CUB domain-containing protein (CELE_R10H10.3), Caenorhabditis elegans

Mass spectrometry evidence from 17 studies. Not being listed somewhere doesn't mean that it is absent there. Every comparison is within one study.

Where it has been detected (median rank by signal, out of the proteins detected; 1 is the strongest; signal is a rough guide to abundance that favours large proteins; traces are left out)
intestine: no. 620 of 2100 (1 study)
larva: no. 1300 of 3300 (1 study)
young adult: no. 1800 of 5200 (2 studies, 1400 to 2200)
whole body: no. 1800 of 5100 (5 studies, 650 to 2300)
whole organism: no. 1800 of 4500 (4 studies, 1500 to 3500)
whole animal: no. 2000 of 4700 (4 studies, 1300 to 2500)

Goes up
L3 larvae (exiting dauer) vs dauer larvae — whole daf-2(e1370) mutant Caenorhabditis elegans larvae — quantified only in L3 larva (n=3)
day 5 vs day 1 of adulthood, wild type — whole adult C. elegans worms — 1.9x (n=4)

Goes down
ufd-3 mutant vs wild type — whole Caenorhabditis elegans worms — 1.5x (n=3)
adult day 12 vs adult day 2, both control RNAi — whole adult Caenorhabditis elegans worms fed E. coli HT115 — 1.8x (n=5)
cisplatin (300 ug/ml, 6 h) vs untreated, in sek-1 mutants — 1-day-old adult Caenorhabditis elegans sek-1 mutant worms — 1.8x (n=4)

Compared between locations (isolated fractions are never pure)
gonad vs intestine, single-worm tissue — Caenorhabditis elegans — 57x lower (n=6)
gonad vs intestine, tissue pooled from five worms — Caenorhabditis elegans — 9x lower (n=4)
gonad vs intestine — Caenorhabditis elegans — 28x lower (n=3)